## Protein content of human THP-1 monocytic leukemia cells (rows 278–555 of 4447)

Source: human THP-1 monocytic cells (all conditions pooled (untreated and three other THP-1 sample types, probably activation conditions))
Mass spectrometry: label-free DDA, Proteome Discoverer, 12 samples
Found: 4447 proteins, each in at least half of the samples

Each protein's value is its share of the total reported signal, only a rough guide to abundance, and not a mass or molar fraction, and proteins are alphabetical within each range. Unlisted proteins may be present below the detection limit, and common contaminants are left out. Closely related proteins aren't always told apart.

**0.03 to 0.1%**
AARS1 (Alanine--tRNA ligase, cytoplasmic); ABRACL (Costars family protein ABRACL); ACADVL (Very long-chain specific acyl-CoA dehydrogenase, mitochondrial); ACAT1 (Acetyl-CoA acetyltransferase, mitochondrial); ACO2 (Aconitate hydratase, mitochondrial); ADK (Adenosine kinase); AKR1A1 (Aldo-keto reductase family 1 member A1); ALDH9A1 (4-trimethylaminobutyraldehyde dehydrogenase); ALDOC (Fructose-bisphosphate aldolase C); ANXA11 (Annexin A11); AP2A1 (AP-2 complex subunit alpha-1); AP2B1 (AP-2 complex subunit beta); APEX1 (DNA repair nuclease/redox regulator APEX1); ARCN1 (Coatomer subunit delta).
ARHGAP1 (Rho GTPase-activating protein 1); ARL8B (ADP-ribosylation factor-like protein 8B); ATP1A1 (Sodium/potassium-transporting ATPase subunit alpha-1); ATP2A2 (Sarcoplasmic/endoplasmic reticulum calcium ATPase 2); ATP5F1C (ATP synthase F(1) complex subunit gamma, mitochondrial); ATP5PD (ATP synthase peripheral stalk subunit d, mitochondrial); ATP6V1A (V-type proton ATPase catalytic subunit A); ATP6V1B2 (V-type proton ATPase subunit B, brain isoform); BZW1 (eIF5-mimic protein 2); CAB39 (Calcium-binding protein 39); CACYBP (Calcyclin-binding protein); CALM3 (Calmodulin-3); CAND1 (Cullin-associated NEDD8-dissociated protein 1); CAPN1 (Calpain-1 catalytic subunit).
CAPZA2 (F-actin-capping protein subunit alpha-2); CCAR2 (Cell cycle and apoptosis regulator protein 2); CHI3L1 (Chitinase-3-like protein 1); CMPK1 (UMP-CMP kinase); COMT (Catechol O-methyltransferase); COPB1 (Coatomer subunit beta); COPB2 (Coatomer subunit beta'); COPG1 (Coatomer subunit gamma-1); CORO1B (Coronin-1B); CORO1C (Coronin-1C); COX5A (Cytochrome c oxidase subunit 5A, mitochondrial); CSE1L (Exportin-2); CSTB (Cystatin-B); CTSD (Cathepsin D).
CTSS (Cathepsin S); CYB5R3 (NADH-cytochrome b5 reductase 3); CYC1 (Cytochrome c1, heme protein, mitochondrial); CYCS (Cytochrome c); CYFIP1 (Cytoplasmic FMR1-interacting protein 1); DDX21 (Nucleolar RNA helicase 2); DDX3X (ATP-dependent RNA helicase DDX3X); DDX46 (Probable ATP-dependent RNA helicase DDX46); DDX5 (Probable ATP-dependent RNA helicase DDX5); DHX15 (ATP-dependent RNA helicase DHX15); DIAPH1 (Protein diaphanous homolog 1); DNM1L (Dynamin-1-like protein); DNM2 (Dynamin-2); DPP3 (Dipeptidyl peptidase 3).
DPP7 (Dipeptidyl peptidase 2); DUSP23 (Dual specificity protein phosphatase 23); ECHS1 (Enoyl-CoA hydratase, mitochondrial); EFHD2 (EF-hand domain-containing protein D2); EFTUD2 (116 kDa U5 small nuclear ribonucleoprotein component); EHD4 (EH domain-containing protein 4); EIF2S1 (Eukaryotic translation initiation factor 2 subunit 1); EIF3A (Eukaryotic translation initiation factor 3 subunit A); EIF3CL (Eukaryotic translation initiation factor 3 subunit C-like protein); EIF3E (Eukaryotic translation initiation factor 3 subunit E); EIF4A3 (Eukaryotic initiation factor 4A-III); EIF5A (Eukaryotic translation initiation factor 5A-1); ELAVL1 (ELAV-like protein 1); ERAP1 (Endoplasmic reticulum aminopeptidase 1).
ERP44 (Endoplasmic reticulum resident protein 44); ESYT2 (Extended synaptotagmin-2); ETFA (Electron transfer flavoprotein subunit alpha, mitochondrial); ETFB (Electron transfer flavoprotein subunit beta); EWSR1 (RNA-binding protein EWS); EZR (Ezrin); FABP5 (Fatty acid-binding protein 5); FARSB (Phenylalanine--tRNA ligase beta subunit); FASN (Fatty acid synthase); FH (Fumarate hydratase, mitochondrial); FUBP1 (Far upstream element-binding protein 1); G6PD (Glucose-6-phosphate 1-dehydrogenase); GARS1 (Glycine--tRNA ligase); GART (Trifunctional purine biosynthetic protein adenosine-3).
GNAI2 (Guanine nucleotide-binding protein G(i) subunit alpha-2); GPD2 (Glycerol-3-phosphate dehydrogenase, mitochondrial); GRB2 (Growth factor receptor-bound protein 2); GSR (Glutathione reductase, mitochondrial); GSTK1 (Glutathione S-transferase kappa 1); H1-0 (Histone H1.0); H2AZ1 (Histone H2A.Z); HADH (Hydroxyacyl-coenzyme A dehydrogenase, mitochondrial); HARS1 (Histidine--tRNA ligase, cytoplasmic); HCLS1 (Hematopoietic lineage cell-specific protein); HDGF (Hepatoma-derived growth factor); HEXB (Beta-hexosaminidase subunit beta); HMGB1 (High mobility group protein B1); HMGB2 (High mobility group protein B2).
HNRNPAB (Heterogeneous nuclear ribonucleoprotein A/B); HNRNPL (Heterogeneous nuclear ribonucleoprotein L); HP1BP3 (Heterochromatin protein 1-binding protein 3); HPRT1 (Hypoxanthine-guanine phosphoribosyltransferase); HSD17B10 (3-hydroxyacyl-CoA dehydrogenase type-2); HSD17B12 (Very-long-chain 3-oxoacyl-CoA reductase); HSD17B4 (Peroxisomal multifunctional enzyme type 2); HSPH1 (Heat shock protein 105 kDa); IARS1 (Isoleucine--tRNA ligase, cytoplasmic); IARS2 (Isoleucine--tRNA ligase, mitochondrial); IDH1 (Isocitrate dehydrogenase [NADP] cytoplasmic); ILF2 (Interleukin enhancer-binding factor 2); IMMT (MICOS complex subunit MIC60); INPP5D (Phosphatidylinositol 3,4,5-trisphosphate 5-phosphatase 1).
ITGA5 (Integrin alpha-5); ITGAL (Integrin alpha-L); KARS1 (Lysine--tRNA ligase); LAMP1 (Lysosome-associated membrane glycoprotein 1); LARS1 (Leucine--tRNA ligase, cytoplasmic); LGALS3 (Galectin-3); LGALS9 (Galectin-9); LMAN2 (Vesicular integral-membrane protein VIP36); LRRC59 (Leucine-rich repeat-containing protein 59); LTA4H (Leukotriene A-4 hydrolase); LYN (Tyrosine-protein kinase Lyn); MAN2B1 (Lysosomal alpha-mannosidase); MATR3 (Matrin-3); MCM2 (DNA replication licensing factor MCM2).
MCM3 (DNA replication licensing factor MCM3); MCM4 (DNA replication licensing factor MCM4); MCM5 (DNA replication licensing factor MCM5); MCM6 (DNA replication licensing factor MCM6); MCM7 (DNA replication licensing factor MCM7); MICAL1 ([F-actin]-monooxygenase MICAL1); MT-CO2 (Cytochrome c oxidase subunit 2); MTHFD1 (C-1-tetrahydrofolate synthase, cytoplasmic); MVP (Major vault protein); MYOF (Myoferlin); NACA (Nascent polypeptide-associated complex subunit alpha, muscle-specific form); NAP1L1 (Nucleosome assembly protein 1-like 1); NAPA (Alpha-soluble NSF attachment protein); NAPRT (Nicotinate phosphoribosyltransferase).
NARS1 (Asparagine--tRNA ligase, cytoplasmic); NASP (Nuclear autoantigenic sperm protein); NONO (Non-POU domain-containing octamer-binding protein); NPEPPS (Puromycin-sensitive aminopeptidase); OAS3 (2'-5'-oligoadenylate synthase 3); OLA1 (Obg-like ATPase 1); OSTF1 (Osteoclast-stimulating factor 1); OTUB1 (Ubiquitin thioesterase OTUB1); PA2G4 (Proliferation-associated protein 2G4); PABPC4 (Polyadenylate-binding protein 4); PACSIN2 (Protein kinase C and casein kinase substrate in neurons protein 2); PAICS (Bifunctional phosphoribosylaminoimidazole carboxylase/phosphoribosylaminoimidazole succinocarboxamide synthetase); PAK2 (Serine/threonine-protein kinase PAK 2); PCBP2 (Poly(rC)-binding protein 2).
PDCD6 (Programmed cell death protein 6); PFKL (ATP-dependent 6-phosphofructokinase, liver type); PGLS (6-phosphogluconolactonase); PGM2 (Phosphopentomutase); PHB1 (Prohibitin 1); PHB2 (Prohibitin-2); PHGDH (D-3-phosphoglycerate dehydrogenase); PPA1 (Inorganic pyrophosphatase); PPCS (Phosphopantothenate--cysteine ligase); PPIH (Peptidyl-prolyl cis-trans isomerase H); PPP1CA (Serine/threonine-protein phosphatase PP1-alpha catalytic subunit); PPP2CB (Serine/threonine-protein phosphatase 2A catalytic subunit beta isoform); PRDX2 (Peroxiredoxin-2); PRDX5 (Peroxiredoxin-5, mitochondrial).
PREP (Prolyl endopeptidase); PRKCSH (Glucosidase 2 subunit beta); PRPS1 (Ribose-phosphate pyrophosphokinase 1); PSAP (Prosaposin); PSMA1 (Proteasome subunit alpha type-1); PSMA2 (Proteasome subunit alpha type-2); PSMA3 (Proteasome subunit alpha type-3); PSMA4 (Proteasome subunit alpha type-4); PSMA5 (Proteasome subunit alpha type-5); PSMA6 (Proteasome subunit alpha type-6); PSMB2 (Proteasome subunit beta type-2); PSMB3 (Proteasome subunit beta type-3); PSMC2 (26S proteasome regulatory subunit 7); PSMD11 (26S proteasome non-ATPase regulatory subunit 11).
PSMD2 (26S proteasome non-ATPase regulatory subunit 2); PSMD3 (26S proteasome non-ATPase regulatory subunit 3); PSME2 (Proteasome activator complex subunit 2); PTGES3 (Prostaglandin E synthase 3); PTGS1 (Prostaglandin G/H synthase 1); PTPN6 (Tyrosine-protein phosphatase non-receptor type 6); PTPRC (Receptor-type tyrosine-protein phosphatase C); PYCARD (Apoptosis-associated speck-like protein containing a CARD); QARS1 (Glutamine--tRNA ligase); RAB2A (Ras-related protein Rab-2A); RAB5C (Ras-related protein Rab-5C); RALY (RNA-binding protein Raly); RARS1 (Arginine--tRNA ligase, cytoplasmic); RASA1 (Ras GTPase-activating protein 1).
RBMX (RNA-binding motif protein, X chromosome); RCC2 (Protein RCC2); RNASET2 (Ribonuclease T2); RNPEP (Aminopeptidase B); RPL11 (Large ribosomal subunit protein uL5); RPL14 (Large ribosomal subunit protein eL14); RPL15 (Large ribosomal subunit protein eL15); RPL17 (Large ribosomal subunit protein uL22); RPL19 (Large ribosomal subunit protein eL19); RPL21 (Large ribosomal subunit protein eL21); RPL22 (Large ribosomal subunit protein eL22); RPL23 (Large ribosomal subunit protein uL14); RPL26L1 (Ribosomal protein uL24-like); RPL27A (Large ribosomal subunit protein uL15).
RPL30 (Large ribosomal subunit protein eL30); RPL34 (Large ribosomal subunit protein eL34); RPL35 (Large ribosomal subunit protein uL29); RPL36 (Large ribosomal subunit protein eL36); RPLP1 (Large ribosomal subunit protein P1); RPN2 (Dolichyl-diphosphooligosaccharide--protein glycosyltransferase subunit 2); RPS14 (Small ribosomal subunit protein uS11); RPS17 (Small ribosomal subunit protein eS17); RPS19 (Small ribosomal subunit protein eS19); RPS23 (Small ribosomal subunit protein uS12); RPS24 (Small ribosomal subunit protein eS24); RPS26 (Small ribosomal subunit protein eS26); RPS5 (Small ribosomal subunit protein uS7); RTN4 (Reticulon-4).
RUVBL1 (RuvB-like 1); RUVBL2 (RuvB-like 2); S100A11 (Protein S100-A11); SCP2 (Sterol carrier protein 2); SET (Protein SET); SF3B1 (Splicing factor 3B subunit 1); SF3B2 (Splicing factor 3B subunit 2); SF3B3 (Splicing factor 3B subunit 3); SFXN3 (Sideroflexin-3); SH3BGRL (Adapter SH3BGRL); SH3BGRL3 (SH3 domain-binding glutamic acid-rich-like protein 3); SLC25A1 (Tricarboxylate transport protein, mitochondrial); SLC3A2 (Amino acid transporter heavy chain SLC3A2); SMAP2 (Stromal membrane-associated protein 2).
SND1 (Staphylococcal nuclease domain-containing protein 1); SNRPB (Small nuclear ribonucleoprotein-associated proteins B and B'); SNRPD3 (Small nuclear ribonucleoprotein Sm D3); SNX3 (Sorting nexin-3); SOD2 (Superoxide dismutase [Mn], mitochondrial); SRSF1 (Serine/arginine-rich splicing factor 1); SRSF3 (Serine/arginine-rich splicing factor 3); SRSF6 (Serine/arginine-rich splicing factor 6); SRSF7 (Serine/arginine-rich splicing factor 7); SSB (Lupus La protein); SSRP1 (FACT complex subunit SSRP1); ST13 (Hsc70-interacting protein); STMN1 (Stathmin); STT3A (Dolichyl-diphosphooligosaccharide--protein glycosyltransferase subunit STT3A).
TBCA (Tubulin-specific chaperone A); TGFB1 (Transforming growth factor beta-1 proprotein); TMED10 (Transmembrane emp24 domain-containing protein 10); TMEM43 (Transmembrane protein 43); TOP1 (DNA topoisomerase 1); TOP2B (DNA topoisomerase 2-beta); TPP2 (Tripeptidyl-peptidase 2); TRIM28 (Transcription intermediary factor 1-beta); TUBA1C (Tubulin alpha-1C chain); TUBA4A (Tubulin alpha-4A chain); TUBB6 (Tubulin beta-6 chain); TXN (Thioredoxin); UBA2 (SUMO-activating enzyme subunit 2); UBE2L3 (Ubiquitin-conjugating enzyme E2 L3).
UBE2N (Ubiquitin-conjugating enzyme E2 N); UBE2V1 (Ubiquitin-conjugating enzyme E2 variant 1); UFC1 (Ubiquitin-fold modifier-conjugating enzyme 1); UGGT1 (UDP-glucose:glycoprotein glucosyltransferase 1); UQCRC1 (Cytochrome b-c1 complex subunit 1, mitochondrial); UQCRC2 (Cytochrome b-c1 complex subunit 2, mitochondrial); VASP (Vasodilator-stimulated phosphoprotein); VAV1 (Proto-oncogene vav); VPS35 (Vacuolar protein sorting-associated protein 35); YWHAB (14-3-3 protein beta/alpha); YWHAG (14-3-3 protein gamma); ZYX (Zyxin).